== Homo sapiens Nuclear factor NF-kappa-B p100 subunit (NFKB2) (entries 1 to 241 of 724) ==

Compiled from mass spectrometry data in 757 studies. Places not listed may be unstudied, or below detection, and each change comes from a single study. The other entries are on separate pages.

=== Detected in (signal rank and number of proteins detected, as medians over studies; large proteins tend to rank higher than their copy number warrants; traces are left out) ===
- RC-K8 cells [rank 150 of 7800 (1 study)]
- ovarian clear cell carcinoma cells [rank 350 of 6100 (1 study)]
- JJN-3 cells [rank 450 of 8400 (1 study)]
- naive pluripotent stem cells [rank 370 of 4300 (1 study)]
- NCI-H929 cells [rank 630 of 8500 (1 study)]
- T2 cells [rank 530 of 4700 (1 study)]
- JeKo-1 cells [rank 610 of 5500 (1 study)]
- HLE-B3 cells [rank 580 of 4600 (1 study)]
- DKFZ-BT40 cells [rank 640 of 5600 (1 study)]
- DKFZ-BT66 cells [rank 660 of 5700 (1 study)]
- Patu-T cells [rank 460 of 2800 (1 study)]
- SK-N-SH cells (Homo sapiens with Severe acute respiratory syndrome coronavirus 2) [rank 620 of 4600 (1 study)]
- induced regulatory T cells [rank 540 of 3500 (1 study)]
- bronchial epithelial cells (Homo sapiens with Severe acute respiratory syndrome coronavirus 2) [rank 700 of 5400 (1 study)]
- SeAx cells [rank 580 of 3500 (1 study)]
- monocyte-derived mature dendritic cells (Homo sapiens with Human alphaherpesvirus 2) [rank 620 of 3900 (1 study)]
- lymphoblastoid cells [rank 600 of 3600 (2 studies, 590 to 600)]
- SNU-423 cells [rank 830 of 6600 (1 study)]
- pleura [rank 760 of 5500 (1 study)]
- mature monocyte-derived dendritic cells [rank 650 of 3800 (1 study)]
- monocyte-derived mature dendritic cells [rank 660 of 3900 (1 study)]
- bronchial epithelial cells (Homo sapiens with Severe acute respiratory syndrome-related coronavirus) [rank 790 of 5400 (1 study)]
- mature monocyte-derived dendritic cells (Homo sapiens with human herpesvirus 2) [rank 670 of 3800 (1 study)]
- NCI-H2030 cells [rank 810 of 5600 (2 studies, 520 to 1100)]
- SNU-C5 cells (Homo sapiens with Escherichia coli) [rank 1000 of 9100 (1 study)]
- giant cell tumor of bone cells [rank 920 of 7000 (1 study)]
- VL-17A cells [rank 860 of 6100 (1 study)]
- SCaBER cells [rank 810 of 5400 (1 study)]
- monocyte-derived mature dendritic cells (Homo sapiens with Human alphaherpesvirus 1) [rank 700 of 3900 (1 study)]
- midbrain organoids [rank 910 of 6300 (1 study)]
- B cells [rank 800 of 4900 (2 studies, 430 to 1200)]
- memory T cells [rank 870 of 5500 (1 study)]
- SNU-C5 cells [rank 1100 of 8000 (1 study)]
- LM3 cells [rank 870 of 5300 (1 study)]
- NCI-H838 cells [rank 670 of 3100 (1 study)]
- mature monocyte-derived dendritic cells (Homo sapiens with human herpesvirus 1) [rank 760 of 3800 (1 study)]
- Panc 10.05 cells [rank 920 of 5500 (1 study)]
- skin tumor [rank 1000 of 6500 (1 study)]
- CD4+CCR6+ T cells [rank 900 of 5000 (1 study)]
- bone marrow mesenchymal stem cells [rank 1100 of 7100 (1 study)]
- trophectoderm-like cells [rank 1200 of 8600 (1 study)]
- SD-1 cells [rank 980 of 5700 (1 study)]
- iPSC-derived dopaminergic neurons [rank 1300 of 8800 (1 study)]
- lymphoma cell lines [rank 1300 of 9100 (1 study)]
- LNCaP AI cells [rank 1100 of 6700 (1 study)]
- kidney tubular epithelial cells [rank 1300 of 9200 (1 study)]
- cultured breast cell line [rank 1100 of 6900 (1 study)]
- Hep3B2.1-7 cells [rank 1100 of 6600 (1 study)]
- CD4+ T cells [rank 1000 of 5200 (4 studies, 760 to 2600)]
- macrophages [rank 850 of 3600 (2 studies, 470 to 1200)]
- OVSAHO cells [rank 1000 of 5000 (1 study)]
- MD55A3 cells [rank 1200 of 7700 (1 study)]
- H226 cells [rank 810 of 3100 (1 study)]
- Caki-2 cells [rank 660 of 2100 (2 studies, 410 to 910)]
- cultured cancer cells [rank 1300 of 8300 (1 study)]
- hTERT RPE-1 cells [rank 1200 of 7100 (3 studies, 750 to 2600)]
- placenta barrier model [rank 1200 of 7000 (1 study)]
- MCF7 and T47D cells [rank 1300 of 7400 (1 study)]
- osteoblasts [rank 1300 of 7100 (1 study)]
- naive T cells [rank 1100 of 5400 (1 study)]
- activated CD4+ T cells [rank 900 of 3400 (1 study)]
- HCCLM3 cells [rank 1200 of 5800 (1 study)]
- PNT1A cells [rank 1100 of 5300 (1 study)]
- T cells [rank 1000 of 3900 (6 studies, 520 to 1800)]
- A-498 cells [rank 1200 of 5300 (2 studies, 1000 to 1300)]
- RPMI-8226 cells [rank 1300 of 6200 (2 studies, 1000 to 1500)]
- KMS-34 cells [rank 1100 of 4700 (1 study)]
- OE33 cells [rank 1100 of 4600 (2 studies, 1000 to 1200)]
- UM-UC-3 cells [rank 1100 of 4100 (2 studies, 1000 to 1100)]
- conventional CD4+ T cells [rank 910 of 3000 (1 study)]
- tumor [rank 1300 of 6200 (1 study)]
- HaCaT cells (Homo sapiens with Human alphaherpesvirus 1) [rank 1300 of 5800 (1 study)]
- JHOC-5 cells [rank 1400 of 6900 (2 studies, 1300 to 1500)]
- low-grade serous ovarian carcinoma cell lines [rank 1300 of 5500 (1 study)]
- CD8+ CAR-T cells [rank 1400 of 6400 (1 study)]
- liver sinusoidal endothelial cells [rank 1400 of 6800 (1 study)]
- OKF6/TERT1 cells [rank 1100 of 4100 (1 study)]
- CD4+ CAR-T cells [rank 1300 of 5100 (1 study)]
- HUVEC-CS cells [rank 1400 of 5900 (1 study)]
- SW1990 cells [rank 1500 of 7000 (1 study)]
- RPTEC/TERT1 cells [rank 1000 of 3300 (2 studies, 950 to 1100)]
- luminal progenitor cells [rank 1400 of 5800 (1 study)]
- T24 cells [rank 1400 of 5700 (3 studies, 570 to 3000)]
- SUM159PT cells [rank 1300 of 5600 (5 studies, 540 to 3100)]
- RKO cells [rank 1300 of 5600 (8 studies, middle half 1300 to 1700)]
- BT-549 cells [rank 1500 of 7000 (3 studies, 1200 to 1900)]
- lentoid bodies [rank 1700 of 8700 (1 study)]
- HK-2 cells (Homo sapiens with Severe acute respiratory syndrome coronavirus 2) [rank 1200 of 4300 (1 study)]
- MRC-5 cells (Homo sapiens with Simian adenovirus Y25 with Severe acute respiratory syndrome coronavirus 2) [rank 1400 of 5900 (1 study)]
- A549 cells (Homo sapiens with Simian adenovirus Y25 with Severe acute respiratory syndrome coronavirus 2) [rank 1500 of 6400 (1 study)]
- NCI-H23 cells [rank 1400 of 6100 (2 studies)]
- OVCAR-8 cells [rank 1400 of 6000 (3 studies, 750 to 1600)]
- KM12L4a cells [rank 1400 of 5600 (1 study)]
- HPB-ALL cells [rank 1100 of 3200 (1 study)]
- MRC-5 cells [rank 1400 of 5900 (1 study)]
- iPSC-derived cardioids [rank 1300 of 4600 (1 study)]
- coronary artery smooth muscle cells [rank 1200 of 3800 (1 study)]
- KBM-7 cells [rank 1600 of 7500 (1 study)]
- osteosarcoma cells [rank 1600 of 7100 (1 study)]
- TIG-3 cells [rank 1600 of 6700 (1 study)]
- HCT116 cells [rank 1400 of 5400 (31 studies, middle half 1300 to 1700)]
- HMy2.C1R cells [rank 1700 of 7700 (1 study)]
- dermal microvascular endothelial cells [rank 1600 of 6700 (2 studies, 1200 to 2000)]
- KGN cells [rank 1200 of 4100 (1 study)]
- pericytes (Homo sapiens with Human immunodeficiency virus 1 with Severe acute respiratory syndrome coronavirus 2) [rank 1600 of 6500 (1 study)]
- DU145 cells [rank 1600 of 6200 (2 studies, 1400 to 1700)]
- cartilage chondrocytes [rank 1100 of 3100 (1 study)]
- low-grade serous ovarian cancer cells [rank 1200 of 3400 (1 study)]
- urothelial tumoroids [rank 1300 of 3800 (1 study)]
- LM2 cells [rank 1700 of 7400 (1 study)]
- hepatic stellate cells [rank 1600 of 6400 (1 study)]
- regulatory T cells [rank 1100 of 3100 (1 study)]
- fibroblasts (Homo sapiens with Murine respirovirus) [rank 1800 of 7300 (1 study)]
- pericytes [rank 1700 of 6500 (1 study)]
- SKOV3-IP1 cells [rank 1600 of 6300 (1 study)]
- peripheral blood mononuclear cells [rank 1600 of 5900 (5 studies, 1200 to 2500)]
- GSC456 glioblastoma stem cells [rank 1700 of 7000 (1 study)]
- THP-1 macrophages (Homo sapiens with Vaccinia virus) [rank 1800 of 7200 (1 study)]
- pericytes (Homo sapiens with Severe acute respiratory syndrome coronavirus 2) [rank 1700 of 6500 (1 study)]
- LN-229 cells [rank 1100 of 2900 (1 study)]
- BT40 cells [rank 1400 of 4600 (1 study)]
- A549 cells (Homo sapiens with Severe acute respiratory syndrome coronavirus 2) [rank 1400 of 4100 (4 studies, 620 to 2400)]
- SK-MEL-28 cells [rank 2200 of 11000 (1 study)]
- U2OS cells [rank 1600 of 5400 (17 studies, middle half 1100 to 2000)]
- CD3+ T cells [rank 1200 of 3100 (1 study)]
- NIH:OVCAR-3 cells [rank 1500 of 4900 (1 study)]
- oral squamous cell carcinoma [rank 1400 of 4600 (1 study)]
- SK-HEP-1 cells [rank 1300 of 3600 (1 study)]
- T47D cells [rank 1600 of 5600 (5 studies, 1500 to 3000)]
- A1847 cells [rank 1400 of 4400 (1 study)]
- MDA-MB-415 cells [rank 1400 of 4000 (1 study)]
- NCI-H1568 cells [rank 1800 of 7200 (1 study)]
- ovarian carcinoma [rank 1400 of 4400 (1 study)]
- soleus muscle [rank 1700 of 5800 (1 study)]
- HPAC cells [rank 1400 of 4300 (2 studies, 940 to 1900)]
- SiHa cells (Homo sapiens with Human papillomavirus type 16) [rank 1400 of 3900 (1 study)]
- head and neck squamous cell carcinoma tumor [rank 2100 of 9200 (1 study)]
- PC-3 cells [rank 1800 of 6900 (7 studies, 1000 to 4000)]
- pancreatic tumor [rank 2000 of 8200 (2 studies, 1600 to 2400)]
- CHME3 cells [rank 1400 of 3800 (1 study)]
- THP-1 macrophages [rank 1700 of 5500 (5 studies, 1200 to 2200)]
- bronchial epithelial cells [rank 1500 of 4600 (2 studies, 960 to 2100)]
- H1688 cells [rank 1100 of 2200 (1 study)]
- UPMM2 cells [rank 1200 of 3000 (1 study)]
- Huh1 cells [rank 1700 of 5900 (2 studies, 1100 to 2400)]
- HK-2 cells [rank 1600 of 4600 (2 studies, 820 to 2300)]
- NALM-6 cells [rank 2100 of 8100 (1 study)]
- ACHN cells [rank 1400 of 3400 (1 study)]
- A549-ACE2 cells (Homo sapiens with Severe acute respiratory syndrome-related coronavirus) [rank 1800 of 5700 (1 study)]
- urothelial tumor cells [rank 1400 of 3700 (1 study)]
- H1299 cells [rank 2000 of 7500 (2 studies, 1500 to 2600)]
- HFFF2 cells (Homo sapiens with Human betaherpesvirus 5) [rank 1900 of 6800 (1 study)]
- aortic smooth muscle cells [rank 1700 of 5300 (1 study)]
- SEM cells [rank 2100 of 8100 (1 study)]
- monocytes (Homo sapiens with Zika virus) [rank 1300 of 2800 (1 study)]
- HFFF-TERT fibroblasts (Homo sapiens with Vaccinia virus) [rank 2000 of 6900 (2 studies, 1500 to 2400)]
- A549-ACE2 cells (Homo sapiens with Severe acute respiratory syndrome coronavirus 2) [rank 1800 of 6000 (2 studies, 1500 to 2200)]
- mesangial cells [rank 2000 of 6800 (1 study)]
- Capan-2 cells [rank 1400 of 3700 (2 studies, 1200 to 1600)]
- cultured adipocytes [rank 1800 of 6000 (1 study)]
- IMR-90 cells [rank 2100 of 7500 (1 study)]
- CD8+ T cells [rank 1200 of 2600 (3 studies, 880 to 1300)]
- SK-OV-3 cells [rank 1500 of 3900 (3 studies, 1200 to 2700)]
- mesenchymal stem cells [rank 1900 of 6300 (3 studies, 1400 to 2100)]
- KM12C cells [rank 2000 of 6800 (1 study)]
- HaCaT cells [rank 2000 of 7100 (4 studies, 1300 to 3300)]
- monocytes [rank 1300 of 2900 (2 studies)]
- HFF-1 cells (Homo sapiens with Human betaherpesvirus 5) [rank 1700 of 5100 (1 study)]
- MM.1S cells [rank 1800 of 5400 (7 studies, 1000 to 3300)]
- podocytes [rank 1300 of 2900 (1 study)]
- LX-2 cells [rank 2100 of 7300 (2 studies, 310 to 3900)]
- SCC13 cells [rank 1600 of 4400 (1 study)]
- HFFF-TERT fibroblasts [rank 2000 of 6900 (2 studies, 1600 to 2500)]
- astrocytes (Homo sapiens with Severe acute respiratory syndrome coronavirus 2) [rank 1900 of 5600 (1 study)]
- tonsil [rank 1800 of 5000 (1 study)]
- BJ-5ta cells [rank 2000 of 6400 (1 study)]
- cancer cell lines [rank 2100 of 6900 (2 studies, 1600 to 2600)]
- A2780 cells [rank 2100 of 7300 (3 studies, 720 to 2700)]
- OPM-2 cells [rank 2300 of 8100 (1 study)]
- primary hepatocytes [rank 1900 of 5400 (2 studies, 920 to 2800)]
- IGROV1 cells [rank 1800 of 5200 (1 study)]
- HT-1080 cells [rank 2300 of 8200 (3 studies, 2300 to 2500)]
- PSN1 cells [rank 2400 of 8900 (1 study)]
- metastatic pancreatic ductal adenocarcinoma tumor [rank 2100 of 7000 (1 study)]
- LPS141 cells [rank 2100 of 6600 (1 study)]
- Caki-1 cells [rank 1400 of 2800 (2 studies, 1300 to 1400)]
- A549-hACE2 cells (Homo sapiens with Severe acute respiratory syndrome coronavirus 2) [rank 2100 of 6700 (1 study)]
- A549 cells [rank 2100 of 6500 (21 studies, middle half 1800 to 2500)]
- MDA-MB-231-LM2 cells [rank 1900 of 5600 (1 study)]
- liver spheroids [rank 2000 of 5900 (1 study)]
- foreskin fibroblasts [rank 2200 of 7200 (1 study)]
- A375 cells [rank 2000 of 5900 (14 studies, middle half 1400 to 2600)]
- THP-1 cells (Homo sapiens with Mycobacterium marinum) [rank 1400 of 3100 (1 study)]
- MO3.13 cells [rank 1100 of 1600 (1 study)]
- AsPC-1 cells [rank 2100 of 6700 (1 study)]
- dermal lymphatic endothelial cells [rank 1800 of 4600 (1 study)]
- 22Rv1 cells [rank 2000 of 5600 (6 studies, 1600 to 2300)]
- LP-1 cells [rank 2400 of 8100 (1 study)]
- pancreatic neuroendocrine neoplasm [rank 2200 of 7000 (1 study)]
- skin-derived mast cells [rank 1700 of 4100 (1 study)]
- 1BR3-hTERT cells [rank 2300 of 7400 (1 study)]
- valve interstitial cells [rank 2300 of 7600 (1 study)]
- PL45 cells [rank 1300 of 2500 (1 study)]
- gingival fibroblasts (Homo sapiens with Human alphaherpesvirus 1) [rank 1900 of 5200 (1 study)]
- Panc-1 cells [rank 2200 of 6600 (5 studies, 1000 to 2800)]
- MCF10A cells [rank 2300 of 7300 (4 studies, 1400 to 3100)]
- HFFF2 cells [rank 2200 of 6700 (1 study)]
- myospheres [rank 1400 of 2500 (1 study)]
- MDA-MB-231 cells [rank 1900 of 5100 (27 studies, middle half 1300 to 2300)]
- keratinocytes [rank 1800 of 4200 (4 studies, 1400 to 2400)]
- Ishikawa cells [rank 2300 of 6800 (1 study)]
- AGS cells [rank 2200 of 6500 (2 studies, 750 to 3700)]
- lung adenocarcinoma cells [rank 2300 of 7100 (2 studies, 2200 to 2400)]
- DAOY cells [rank 2100 of 5900 (2 studies, 2100 to 2200)]
- HPNE cells [rank 1900 of 4900 (1 study)]
- HFFF-TERT fibroblasts (Homo sapiens with Human betaherpesvirus 5) [rank 2300 of 7000 (2 studies, 2000 to 2600)]
- MDA-MB-468 cells [rank 2200 of 6200 (4 studies, 1500 to 2500)]
- Huh7 cells (Homo sapiens with MERS coronavirus) [rank 2300 of 6900 (1 study)]
- iPSC-derived myoblasts [rank 2100 of 5700 (1 study)]
- melanoma [rank 2400 of 7400 (2 studies, 1300 to 3500)]
- astrocytes (Homo sapiens with Human immunodeficiency virus 1 with Severe acute respiratory syndrome coronavirus 2) [rank 2100 of 5600 (1 study)]
- breast tumor [rank 1900 of 4400 (6 studies, 1400 to 2200)]
- KM12SM cells [rank 2300 of 6700 (1 study)]
- intestinal epithelial cell monolayers [rank 2100 of 5500 (1 study)]
- Huh7 cells [rank 2400 of 7300 (10 studies, middle half 1500 to 3100)]
- nasal mucosa [rank 1800 of 4000 (1 study)]
- TEX cells [rank 2400 of 6800 (1 study)]
- Jurkat cells [rank 2500 of 7500 (9 studies, middle half 2300 to 3600)]
- Hs 578T cells [rank 2200 of 5600 (2 studies, 2000 to 2400)]
- A549-hACE2 cells [rank 2400 of 6700 (1 study)]
- astrocytes [rank 2200 of 5600 (1 study)]
- fibroblasts [rank 2500 of 7000 (4 studies, 1700 to 3800)]
- 1321N1 cells [rank 3000 of 11000 (1 study)]
- kidney [rank 2200 of 5400 (2 studies, 920 to 3400)]
- bladder cancer cell lines [rank 2000 of 4900 (1 study)]
- Ramos cells [rank 2200 of 5500 (4 studies, 1800 to 2900)]
- KURAMOCHI cells [rank 2100 of 5100 (1 study)]
- OECM-1 cells [rank 2400 of 6700 (1 study)]
- pluripotent stem cells [rank 2200 of 5600 (1 study)]
- RPE1 cells [rank 1800 of 3800 (4 studies, 1500 to 2900)]
- HPAF-II cells [rank 2100 of 4900 (1 study)]